== GLYMA_09G192800 (Glutaredoxin-dependent peroxiredoxin), Glycine max ==

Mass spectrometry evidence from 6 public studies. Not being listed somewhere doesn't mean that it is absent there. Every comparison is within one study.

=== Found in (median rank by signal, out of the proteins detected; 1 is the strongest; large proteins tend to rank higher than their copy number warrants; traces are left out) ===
- radicle [no. 44 of 3100 (1 study)]
- seed [no. 53 of 3500 (1 study)]
- tofu [no. 50 of 1300 (1 study)]
- miso (microbial community with Glycine max) [no. 47 of 1200 (1 study)]
- root [no. 190 of 5500 (1 study)]
- tempeh (microbial community with Glycine max) [no. 120 of 1100 (1 study)]
- alternative protein food [no. 460 of 4300 (1 study)]

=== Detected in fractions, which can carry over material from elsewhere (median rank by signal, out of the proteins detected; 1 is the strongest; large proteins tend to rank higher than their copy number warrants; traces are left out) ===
- seed, protein isolate [no. 64 of 220 (1 study)]